== Metap1d, Methionine aminopeptidase in Rattus norvegicus [G3V670] ==

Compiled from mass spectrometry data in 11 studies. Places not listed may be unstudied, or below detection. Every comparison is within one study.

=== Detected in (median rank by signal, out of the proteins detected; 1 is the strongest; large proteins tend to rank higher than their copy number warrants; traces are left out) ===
- heart — rank 2800 of 6400 (3 studies, 2700 to 3300)
- liver — rank 2500 of 4600 (3 studies, 2200 to 4600)
- spinal cord — rank 3500 of 7100 (1 study)
- left ventricle — rank 3200 of 5400 (1 study)
- bone marrow mesenchymal stromal cells — rank 3900 of 7300 (1 study)
- frontal cortex — rank 3400 of 4800 (1 study)
- right ventricle — rank 3500 of 5300 (1 study)
- left atrium — rank 3900 of 5600 (1 study)
- neurointermediate lobe of pituitary — rank 4900 of 7800 (1 study)

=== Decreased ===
- neonatal rat ventricular myocytes in culture | Tbx18 transduction vs GFP transduction | 1.3x (n=5)